**GCLC – Glutamate--cysteine ligase in Equus caballus**

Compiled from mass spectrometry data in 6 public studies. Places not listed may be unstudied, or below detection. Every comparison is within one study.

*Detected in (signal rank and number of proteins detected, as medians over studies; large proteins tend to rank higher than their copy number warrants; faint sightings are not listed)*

myofibroblasts [rank 640 of 3200 (1 study)]
left atrium [rank 860 of 3100 (3 studies, 820 to 2500)]
right atrium [rank 1700 of 3900 (2 studies, 760 to 2600)]
endometrium [rank 1200 of 2000 (1 study)]
left ventricle [rank 1800 of 3600 (2 studies, 870 to 2700)]
deep digital flexor tendon [rank 1900 of 3900 (1 study)]
superficial digital flexor tendon [rank 2400 of 4600 (1 study)]
common digital extensor tendon [rank 2300 of 3800 (1 study)]
right ventricle [rank 2600 of 4600 (1 study)]